== CG18473 Phosphotriesterase-related protein, Drosophila melanogaster ==

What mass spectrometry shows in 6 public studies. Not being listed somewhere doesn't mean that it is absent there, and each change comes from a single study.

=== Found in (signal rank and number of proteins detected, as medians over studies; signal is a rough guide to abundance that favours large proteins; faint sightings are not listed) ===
prepupa	no. 1300 of 6900 (1 study)
midgut	no. 710 of 1400 (1 study)
larva	no. 1900 of 5100 (2 studies, 1700 to 2000)
whole body	no. 2100 of 4900 (2 studies, 2000 to 2100)
head	no. 2600 of 5300 (1 study)

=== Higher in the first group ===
POLγ exonuclease-deficient mtDNA mutator vs tamas wild-type control, in fat body of third instar Drosophila melanogaster larvae: 2.1-fold (n=4)